**xpnpep3 X-prolyl aminopeptidase (aminopeptidase P) 3, putative in Danio rerio**

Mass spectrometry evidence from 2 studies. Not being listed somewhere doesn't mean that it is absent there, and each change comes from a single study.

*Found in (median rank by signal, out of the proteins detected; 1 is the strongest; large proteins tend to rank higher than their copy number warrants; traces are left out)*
- ventricle [rank 1900 of 5000 (1 study)]
- atrium [rank 2500 of 5300 (1 study)]
- sperm [rank 2700 of 4700 (1 study)]